CELE_Y39G10AR.9, WD_REPEATS_REGION domain-containing protein, Caenorhabditis elegans

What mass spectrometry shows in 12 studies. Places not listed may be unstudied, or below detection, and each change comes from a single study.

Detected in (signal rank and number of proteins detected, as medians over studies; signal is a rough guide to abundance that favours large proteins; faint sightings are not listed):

- embryo | no. 770 of 1900 (1 study)
- whole organism | no. 2200 of 5100 (3 studies, 1700 to 2500)
- whole animal | no. 2600 of 5000 (3 studies, 1500 to 2800)
- whole body | no. 2900 of 4900 (4 studies, 1100 to 3200)
- young adult | no. 3700 of 5400 (1 study)

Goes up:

- whole adult C. elegans worms; day 5 vs day 1 of adulthood, wild type: 2.6x (n=4)